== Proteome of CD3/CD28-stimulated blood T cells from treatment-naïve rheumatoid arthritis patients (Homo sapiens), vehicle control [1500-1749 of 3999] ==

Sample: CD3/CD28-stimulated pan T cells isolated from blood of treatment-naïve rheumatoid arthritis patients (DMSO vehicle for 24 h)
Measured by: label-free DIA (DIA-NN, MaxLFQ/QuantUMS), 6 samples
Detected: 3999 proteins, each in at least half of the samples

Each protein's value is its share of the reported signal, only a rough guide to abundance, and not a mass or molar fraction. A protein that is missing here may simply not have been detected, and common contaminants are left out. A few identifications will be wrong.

1500. ARID1A (AT-rich interactive domain-containing protein 1A) [O14497]: 58 ppm
1501. RAB6A (Ras-related protein Rab-6A) [P20340]: 58 ppm
1502. ATP5PB (ATP synthase peripheral stalk subunit b, mitochondrial) [P24539]: 58 ppm
1503. ASAH1 (Acid ceramidase) [Q13510]: 58 ppm
1504. OSTF1 (Osteoclast-stimulating factor 1) [Q92882]: 58 ppm
1505. EED (Polycomb protein EED) [O75530]: 58 ppm
1506. PRRC2C (Protein PRRC2C) [Q9Y520]: 58 ppm
1507. SRSF9 (Serine/arginine-rich splicing factor 9) [Q13242]: 58 ppm
1508. CD3G (T-cell surface glycoprotein CD3 gamma chain) [P09693]: 58 ppm
1509. COMP (Cartilage oligomeric matrix protein) [P49747]: 58 ppm
1510. AMPD2 (AMP deaminase 2) [Q01433]: 58 ppm
1511. AZGP1 (Zinc-alpha-2-glycoprotein) [P25311]: 57 ppm
1512. PIK3C3 (Phosphatidylinositol 3-kinase catalytic subunit type 3) [Q8NEB9]: 57 ppm
1513. KGD4 (Alpha-ketoglutarate dehydrogenase component 4) [P82909]: 57 ppm
1514. ISG20 (Interferon-stimulated gene 20 kDa protein) [Q96AZ6]: 57 ppm
1515. PPAT (Amidophosphoribosyltransferase) [Q06203]: 57 ppm
1516. MAP2K2 (Dual specificity mitogen-activated protein kinase kinase 2) [P36507]: 57 ppm
1517. M6PR (Cation-dependent mannose-6-phosphate receptor) [P20645]: 57 ppm
1518. AP1G1 (AP-1 complex subunit gamma-1) [O43747]: 57 ppm
1519. GSTK1 (Glutathione S-transferase kappa 1) [Q9Y2Q3]: 57 ppm
1520. SNW1 (SNW domain-containing protein 1) [Q13573]: 57 ppm
1521. PSMB6 (Proteasome subunit beta type-6) [P28072]: 57 ppm
1522. FKBP8 (Peptidyl-prolyl cis-trans isomerase FKBP8) [Q14318]: 57 ppm
1523. SEC23A (Protein transport protein Sec23A) [Q15436]: 56 ppm
1524. ZNF22 (Zinc finger protein 22) [P17026]: 56 ppm
1525. NOP9 (Nucleolar protein 9) [Q86U38]: 56 ppm
1526. NAGK (N-acetyl-D-glucosamine kinase) [Q9UJ70]: 56 ppm
1527. SLC25A20 (Mitochondrial carnitine/acylcarnitine carrier protein) [O43772]: 56 ppm
1528. STAT6 (Signal transducer and activator of transcription 6) [P42226]: 56 ppm
1529. NELFE (Negative elongation factor E) [P18615]: 56 ppm
1530. EFR3A (Protein EFR3 homolog A) [Q14156]: 56 ppm
1531. ADPRS (ADP-ribosylhydrolase ARH3) [Q9NX46]: 56 ppm
1532. NDUFA11 (NADH dehydrogenase [ubiquinone] 1 alpha subcomplex subunit 11) [Q86Y39]: 56 ppm
1533. WDR44 (WD repeat-containing protein 44) [Q5JSH3]: 56 ppm
1534. PRPF3 (U4/U6 small nuclear ribonucleoprotein Prp3) [O43395]: 56 ppm
1535. TIMM23 (Mitochondrial import inner membrane translocase subunit Tim23) [O14925]: 56 ppm
1536. MRPL41 (Large ribosomal subunit protein mL41) [Q8IXM3]: 56 ppm
1537. GRAP2 (GRB2-related adapter protein 2) [O75791]: 56 ppm
1538. CHUK (Inhibitor of nuclear factor kappa-B kinase subunit alpha) [O15111]: 56 ppm, detected in 5 of 6
1539. AP3D1 (AP-3 complex subunit delta-1) [O14617]: 55 ppm
1540. GOT1 (Aspartate aminotransferase, cytoplasmic) [P17174]: 55 ppm
1541. UTP4 (U3 small nucleolar RNA-associated protein 4 homolog) [Q969X6]: 55 ppm
1542. RRS1 (Ribosome biogenesis regulatory protein homolog) [Q15050]: 55 ppm
1543. UBR5 (E3 ubiquitin-protein ligase UBR5) [O95071]: 55 ppm
1544. SYNE2 (Nesprin-2) [Q8WXH0]: 55 ppm
1545. POLDIP3 (Polymerase delta-interacting protein 3) [Q9BY77]: 55 ppm
1546. MDN1 (Midasin) [Q9NU22]: 55 ppm
1547. ARPP19 (cAMP-regulated phosphoprotein 19) [P56211]: 55 ppm
1548. PNO1 (RNA-binding protein PNO1) [Q9NRX1]: 55 ppm
1549. RAB18 (Ras-related protein Rab-18) [Q9NP72]: 55 ppm
1550. DBT (Lipoamide acyltransferase component of branched-chain alpha-keto acid dehydrogenase complex, mitochondrial) [P11182]: 55 ppm
1551. NAA50 (N-alpha-acetyltransferase 50) [Q9GZZ1]: 55 ppm
1552. HLA-DPB1 (HLA class II histocompatibility antigen, DP beta 1 chain) [P04440]: 55 ppm
1553. ICAM3 (Intercellular adhesion molecule 3) [P32942]: 55 ppm
1554. TBL1XR1 (F-box-like/WD repeat-containing protein TBL1XR1) [Q9BZK7]: 55 ppm
1555. DCAF13 (DDB1- and CUL4-associated factor 13) [Q9NV06]: 55 ppm
1556. EHD3 (EH domain-containing protein 3) [Q9NZN3]: 55 ppm
1557. HLA-DRB1 (HLA class II histocompatibility antigen, DRB1 beta chain) [P01911]: 55 ppm
1558. KRI1 (Protein KRI1 homolog) [Q8N9T8]: 54 ppm
1559. MLEC (Malectin) [Q14165]: 54 ppm
1560. UTP18 (U3 small nucleolar RNA-associated protein 18 homolog) [Q9Y5J1]: 54 ppm
1561. UNC13D (Protein unc-13 homolog D) [Q70J99]: 54 ppm
1562. WDR74 (WD repeat-containing protein 74) [Q6RFH5]: 54 ppm
1563. RER1 (Protein RER1) [O15258]: 54 ppm
1564. RAD21 (Double-strand-break repair protein rad21 homolog) [O60216]: 54 ppm
1565. MANF (Mesencephalic astrocyte-derived neurotrophic factor) [P55145]: 54 ppm
1566. PPP3CA (Protein phosphatase 3 catalytic subunit alpha) [Q08209]: 54 ppm
1567. TRAC (T cell receptor alpha chain constant) [P01848]: 54 ppm
1568. REL (Proto-oncogene c-Rel) [Q04864]: 54 ppm
1569. CDC23 (Cell division cycle protein 23 homolog) [Q9UJX2]: 54 ppm
1570. PSMD5 (26S proteasome non-ATPase regulatory subunit 5) [Q16401]: 54 ppm
1571. MSH6 (DNA mismatch repair protein Msh6) [P52701]: 54 ppm
1572. ASNS (Asparagine synthetase [glutamine-hydrolyzing]) [P08243]: 54 ppm
1573. ECPAS (Proteasome adapter and scaffold protein ECM29) [Q5VYK3]: 54 ppm
1574. EXOSC4 (Exosome complex component RRP41) [Q9NPD3]: 54 ppm
1575. PECAM1 (Platelet endothelial cell adhesion molecule) [P16284]: 53 ppm
1576. GRK2 (Beta-adrenergic receptor kinase 1) [P25098]: 53 ppm
1577. WDR3 (WD repeat-containing protein 3) [Q9UNX4]: 53 ppm
1578. NRDC (Nardilysin) [O43847]: 53 ppm
1579. DPYSL2 (Dihydropyrimidinase-related protein 2) [Q16555]: 53 ppm
1580. NIPSNAP3A (Protein NipSnap homolog 3A) [Q9UFN0]: 53 ppm
1581. MSH2 (DNA mismatch repair protein Msh2) [P43246]: 53 ppm
1582. PUM3 (Pumilio homolog 3) [Q15397]: 53 ppm
1583. CMTM5 (CKLF-like MARVEL transmembrane domain-containing protein 5) [Q96DZ9]: 53 ppm
1584. PPP1CC (Serine/threonine-protein phosphatase PP1-gamma catalytic subunit) [P36873]: 53 ppm
1585. ITGAL (Integrin alpha-L) [P20701]: 53 ppm
1586. IKZF1 (DNA-binding protein Ikaros) [Q13422]: 53 ppm
1587. BTF3L4 (Transcription factor BTF3 homolog 4) [Q96K17]: 53 ppm
1588. PPP1R11 (E3 ubiquitin-protein ligase PPP1R11) [O60927]: 53 ppm
1589. PPP1R7 (Protein phosphatase 1 regulatory subunit 7) [Q15435]: 53 ppm
1590. UBE2N (Ubiquitin-conjugating enzyme E2 N) [P61088]: 53 ppm
1591. SLC25A22 (Mitochondrial glutamate carrier 1) [Q9H936]: 53 ppm
1592. GPS1 (COP9 signalosome complex subunit 1) [Q13098]: 53 ppm
1593. CUL4A (Cullin-4A) [Q13619]: 53 ppm
1594. ATP5MK (ATP synthase F(0) complex subunit k, mitochondrial) [Q96IX5]: 52 ppm
1595. OXA1L (Mitochondrial inner membrane protein OXA1L) [Q15070]: 52 ppm
1596. BCCIP (BRCA2 and CDKN1A-interacting protein) [Q9P287]: 52 ppm
1597. NDUFB7 (NADH dehydrogenase [ubiquinone] 1 beta subcomplex subunit 7) [P17568]: 52 ppm
1598. KHSRP (Far upstream element-binding protein 2) [Q92945]: 52 ppm
1599. SMARCB1 (SWI/SNF-related matrix-associated actin-dependent regulator of chromatin subfamily B member 1) [Q12824]: 52 ppm
1600. SPN (Leukosialin) [P16150]: 52 ppm
1601. DERL1 (Derlin-1) [Q9BUN8]: 52 ppm
1602. EXOSC7 (Exosome complex component RRP42) [Q15024]: 52 ppm
1603. TRADD (Tumor necrosis factor receptor type 1-associated DEATH domain protein) [Q15628]: 52 ppm
1604. ARHGEF18 (Rho guanine nucleotide exchange factor 18) [Q6ZSZ5]: 52 ppm
1605. SASH3 (SAM and SH3 domain-containing protein 3) [O75995]: 52 ppm
1606. RIPK1 (Receptor-interacting serine/threonine-protein kinase 1) [Q13546]: 52 ppm
1607. DHFR (Dihydrofolate reductase) [P00374]: 52 ppm
1608. MORF4L1 (Mortality factor 4-like protein 1) [Q9UBU8]: 52 ppm
1609. FAM98A (Protein FAM98A) [Q8NCA5]: 51 ppm
1610. SNX1 (Sorting nexin-1) [Q13596]: 51 ppm
1611. CSTB (Cystatin-B) [P04080]: 51 ppm
1612. PMM2 (Phosphomannomutase 2) [O15305]: 51 ppm
1613. NDUFA7 (NADH dehydrogenase [ubiquinone] 1 alpha subcomplex subunit 7) [O95182]: 51 ppm
1614. INPP5D (Phosphatidylinositol 3,4,5-trisphosphate 5-phosphatase 1) [Q92835]: 51 ppm
1615. RUNX3 (Runt-related transcription factor 3) [Q13761]: 51 ppm
1616. FUNDC2 (FUN14 domain-containing protein 2) [Q9BWH2]: 51 ppm
1617. NOC2L (Nucleolar complex protein 2 homolog) [Q9Y3T9]: 51 ppm
1618. GTF2B (Transcription initiation factor IIB) [Q00403]: 51 ppm
1619. ADAM10 (Disintegrin and metalloproteinase domain-containing protein 10) [O14672]: 51 ppm
1620. DNAJA3 (DnaJ homolog subfamily A member 3, mitochondrial) [Q96EY1]: 51 ppm
1621. NUDT3 (Diphosphoinositol polyphosphate phosphohydrolase 1) [O95989]: 51 ppm
1622. MAPK3 (Mitogen-activated protein kinase 3) [P27361]: 51 ppm
1623. PTTG1IP (Pituitary tumor-transforming gene 1 protein-interacting protein) [P53801]: 50 ppm
1624. DTX3L (E3 ubiquitin-protein ligase DTX3L) [Q8TDB6]: 50 ppm
1625. TRIM21 (E3 ubiquitin-protein ligase TRIM21) [P19474]: 50 ppm
1626. CORO1C (Coronin-1C) [Q9ULV4]: 50 ppm
1627. NPRL3 (GATOR1 complex protein NPRL3) [Q12980]: 50 ppm
1628. LARP4 (La-related protein 4) [Q71RC2]: 50 ppm
1629. PLGRKT (Plasminogen receptor (KT)) [Q9HBL7]: 50 ppm
1630. SAMM50 (Sorting and assembly machinery component 50 homolog) [Q9Y512]: 50 ppm
1631. BRI3BP (BRI3-binding protein) [Q8WY22]: 50 ppm
1632. PRPF38B (Pre-mRNA-splicing factor 38B) [Q5VTL8]: 50 ppm
1633. MYO1C (Unconventional myosin-Ic) [O00159]: 50 ppm
1634. ISG15 (Ubiquitin-like protein ISG15) [P05161]: 50 ppm
1635. NDUFS4 (NADH dehydrogenase [ubiquinone] iron-sulfur protein 4, mitochondrial) [O43181]: 50 ppm
1636. ARL1 (ADP-ribosylation factor-like protein 1) [P40616]: 50 ppm
1637. WASF2 (Actin-binding protein WASF2) [Q9Y6W5]: 49 ppm
1638. OSBP (Oxysterol-binding protein 1) [P22059]: 49 ppm
1639. MAK16 (Protein MAK16 homolog) [Q9BXY0]: 49 ppm
1640. MRPL47 (Large ribosomal subunit protein uL29m) [Q9HD33]: 49 ppm
1641. PTGS1 (Prostaglandin G/H synthase 1) [P23219]: 49 ppm
1642. YME1L1 (ATP-dependent zinc metalloprotease YME1L1) [Q96TA2]: 49 ppm
1643. ITGAM (Integrin alpha-M) [P11215]: 49 ppm, detected in 4 of 6
1644. NKRF (NF-kappa-B-repressing factor) [A0AAG2UWQ9]: 49 ppm
1645. SCP2 (Sterol carrier protein 2) [P22307]: 49 ppm
1646. DIMT1 (Dimethyladenosine transferase) [Q9UNQ2]: 49 ppm
1647. RGN (Regucalcin) [Q15493]: 49 ppm
1648. NUP153 (Nuclear pore complex protein Nup153) [P49790]: 49 ppm
1649. SUGT1 (Protein SGT1 homolog) [Q9Y2Z0]: 49 ppm
1650. HLA-F (HLA class I histocompatibility antigen, alpha chain F) [P30511]: 49 ppm
1651. FRG1 (Protein FRG1) [Q14331]: 49 ppm
1652. MAEA (E3 ubiquitin-protein transferase MAEA) [Q7L5Y9]: 49 ppm, detected in 3 of 6
1653. POLR1G (DNA-directed RNA polymerase I subunit RPA34) [O15446]: 49 ppm
1654. RANBP3 (Ran-binding protein 3) [Q9H6Z4]: 48 ppm
1655. TSPYL1 (Testis-specific Y-encoded-like protein 1) [Q9H0U9]: 48 ppm, detected in 5 of 6
1656. CD8A (T-cell surface glycoprotein CD8 alpha chain) [P01732]: 48 ppm
1657. FKBP2 (Peptidyl-prolyl cis-trans isomerase FKBP2) [P26885]: 48 ppm
1658. RAP1GDS1 (Rap1 GTPase-GDP dissociation stimulator 1) [P52306]: 48 ppm
1659. AGO3 (Protein argonaute-3) [Q9H9G7]: 48 ppm, detected in 5 of 6
1660. HLA-E (HLA class I histocompatibility antigen, alpha chain E) [P13747]: 48 ppm
1661. FCF1 (rRNA-processing protein FCF1 homolog) [Q9Y324]: 48 ppm
1662. AP1G2 (AP-1 complex subunit gamma-like 2) [O75843]: 48 ppm
1663. PRAF2 (PRA1 family protein 2) [O60831]: 48 ppm
1664. DDX54 (ATP-dependent RNA helicase DDX54) [Q8TDD1]: 48 ppm
1665. TBC1D10C (Carabin) [Q8IV04]: 48 ppm
1666. SERPING1 (Plasma protease C1 inhibitor) [P05155]: 48 ppm
1667. CERS2 (Ceramide synthase 2) [Q96G23]: 48 ppm
1668. CUL1 (Cullin-1) [Q13616]: 48 ppm
1669. MT-ATP6 (ATP synthase F(0) complex subunit a) [P00846]: 48 ppm
1670. NSFL1C (NSFL1 cofactor p47) [Q9UNZ2]: 48 ppm
1671. CTR9 (RNA polymerase-associated protein CTR9 homolog) [Q6PD62]: 48 ppm
1672. FKBP11 (Peptidyl-prolyl cis-trans isomerase FKBP11) [Q9NYL4]: 47 ppm
1673. A1BG (Alpha-1B-glycoprotein) [P04217]: 47 ppm
1674. BPNT1 (3'(2'),5'-bisphosphate nucleotidase 1) [O95861]: 47 ppm
1675. RELA (Transcription factor p65) [Q04206]: 47 ppm
1676. NXF1 (Nuclear RNA export factor 1) [Q9UBU9]: 47 ppm
1677. SENP3 (Sentrin-specific protease 3) [Q9H4L4]: 47 ppm
1678. PAK1IP1 (p21-activated protein kinase-interacting protein 1) [Q9NWT1]: 47 ppm
1679. RBM42 (RNA-binding protein 42) [Q9BTD8]: 47 ppm
1680. IDE (Insulin-degrading enzyme) [P14735]: 47 ppm
1681. ITGA6 (Integrin alpha-6) [P23229]: 47 ppm
1682. TMEM33 (Transmembrane protein 33) [P57088]: 47 ppm
1683. CASP1 (Caspase-1) [P29466]: 47 ppm
1684. DDX51 (ATP-dependent RNA helicase DDX51) [Q8N8A6]: 47 ppm
1685. SF3B4 (Splicing factor 3B subunit 4) [Q15427]: 47 ppm
1686. IMP4 (U3 small nucleolar ribonucleoprotein protein IMP4) [Q96G21]: 46 ppm
1687. TSEN54 (tRNA-splicing endonuclease subunit Sen54) [Q7Z6J9]: 46 ppm, detected in 4 of 6
1688. PPIL4 (Peptidyl-prolyl cis-trans isomerase-like 4) [Q8WUA2]: 46 ppm
1689. STAT5B (Signal transducer and activator of transcription 5B) [P51692]: 46 ppm
1690. FAM107B (Protein FAM107B) [Q9H098]: 46 ppm
1691. GABARAPL2 (Gamma-aminobutyric acid receptor-associated protein-like 2) [P60520]: 46 ppm
1692. ZRANB2 (Zinc finger Ran-binding domain-containing protein 2) [O95218]: 46 ppm
1693. ABI1 (Abl interactor 1) [Q8IZP0]: 46 ppm
1694. EXOSC1 (Exosome complex component CSL4) [Q9Y3B2]: 46 ppm
1695. THOC2 (THO complex subunit 2) [Q8NI27]: 46 ppm
1696. CASP3 (Caspase-3) [P42574]: 46 ppm
1697. AKR7A2 (Aflatoxin B1 aldehyde reductase member 2) [O43488]: 46 ppm
1698. SLC16A1 (Monocarboxylate transporter 1) [P53985]: 46 ppm
1699. NFATC2 (Nuclear factor of activated T-cells, cytoplasmic 2) [Q13469]: 46 ppm
1700. RBM17 (Splicing factor 45) [Q96I25]: 46 ppm
1701. NDUFA6 (NADH dehydrogenase [ubiquinone] 1 alpha subcomplex subunit 6) [P56556]: 46 ppm
1702. ARHGEF6 (Rho guanine nucleotide exchange factor 6) [Q15052]: 46 ppm
1703. RAB29 (Ras-related protein Rab-7L1) [O14966]: 46 ppm
1704. PCYT1A (Choline-phosphate cytidylyltransferase A) [P49585]: 46 ppm
1705. TIMM44 (Mitochondrial import inner membrane translocase subunit TIM44) [O43615]: 45 ppm
1706. UBE2I (SUMO-conjugating enzyme UBC9) [P63279]: 45 ppm
1707. PARN (Poly(A)-specific ribonuclease PARN) [O95453]: 45 ppm
1708. MYDGF (Myeloid-derived growth factor) [Q969H8]: 45 ppm
1709. CHMP5 (Charged multivesicular body protein 5) [Q9NZZ3]: 45 ppm
1710. GNA13 (Guanine nucleotide-binding protein subunit alpha-13) [Q14344]: 45 ppm
1711. WNK1 (Serine/threonine-protein kinase WNK1) [Q9H4A3]: 45 ppm
1712. TP53BP1 (TP53-binding protein 1) [Q12888]: 45 ppm
1713. ANKHD1 (Ankyrin repeat and KH domain-containing protein 1) [Q8IWZ3]: 45 ppm
1714. IDH3A (Isocitrate dehydrogenase [NAD] subunit alpha, mitochondrial) [P50213]: 45 ppm
1715. PFAS (Phosphoribosylformylglycinamidine synthase) [O15067]: 45 ppm
1716. RBM28 (RNA-binding protein 28) [Q9NW13]: 44 ppm
1717. SH2D1A (SH2 domain-containing protein 1A) [O60880]: 44 ppm
1718. NCK1 (SH2/SH3 adapter protein NCK1) [P16333]: 44 ppm
1719. FAM162A (Protein FAM162A) [Q96A26]: 44 ppm
1720. RBM22 (Pre-mRNA-splicing factor RBM22) [Q9NW64]: 44 ppm
1721. NOL11 (Nucleolar protein 11) [Q9H8H0]: 44 ppm
1722. NUP133 (Nuclear pore complex protein Nup133) [Q8WUM0]: 44 ppm
1723. SLBP (Histone RNA hairpin-binding protein) [Q14493]: 44 ppm
1724. UCK2 (Uridine-cytidine kinase 2) [Q9BZX2]: 44 ppm
1725. GMPPB (Mannose-1-phosphate guanylyltransferase catalytic subunit beta) [Q9Y5P6]: 44 ppm
1726. ERGIC3 (Endoplasmic reticulum-Golgi intermediate compartment protein 3) [Q9Y282]: 44 ppm
1727. IBA57 (Iron-sulfur cluster assembly factor IBA57, mitochondrial) [Q5T440]: 44 ppm
1728. CUTC (Copper homeostasis protein cutC homolog) [Q9NTM9]: 44 ppm
1729. SRC (Proto-oncogene tyrosine-protein kinase Src) [P12931]: 44 ppm
1730. DOK2 (Docking protein 2) [O60496]: 44 ppm
1731. PPP4R3A (Serine/threonine-protein phosphatase 4 regulatory subunit 3A) [Q6IN85]: 44 ppm
1732. RHOF (Rho-related GTP-binding protein RhoF) [Q9HBH0]: 44 ppm
1733. DARS2 (Aspartate--tRNA ligase, mitochondrial) [Q6PI48]: 44 ppm
1734. TRB (T cell receptor beta chain MC.7.G5) [P0DTU4]: 44 ppm
1735. PACSIN2 (Protein kinase C and casein kinase substrate in neurons protein 2) [Q9UNF0]: 43 ppm
1736. ERLIN2 (Erlin-2) [O94905]: 43 ppm
1737. C9orf78 (Splicing factor C9orf78) [Q9NZ63]: 43 ppm
1738. SDAD1 (Protein SDA1 homolog) [Q9NVU7]: 43 ppm
1739. SGPL1 (Sphingosine-1-phosphate lyase 1) [O95470]: 43 ppm
1740. RBM26 (RNA-binding protein 26) [Q5T8P6]: 43 ppm
1741. SMCHD1 (Structural maintenance of chromosomes flexible hinge domain-containing protein 1) [A6NHR9]: 43 ppm
1742. PDLIM2 (PDZ and LIM domain protein 2) [Q96JY6]: 43 ppm
1743. RAB27B (Ras-related protein Rab-27B) [O00194]: 43 ppm
1744. PHF6 (PHD finger protein 6) [Q8IWS0]: 43 ppm
1745. NT5DC1 (5'-nucleotidase domain-containing protein 1) [Q5TFE4]: 43 ppm
1746. ILKAP (Integrin-linked kinase-associated serine/threonine phosphatase 2C) [Q9H0C8]: 43 ppm
1747. CSNK1A1 (Casein kinase I isoform alpha) [P48729]: 43 ppm
1748. CD151 (CD151 antigen) [P48509]: 43 ppm
1749. CELF1 (CUGBP Elav-like family member 1) [Q92879]: 43 ppm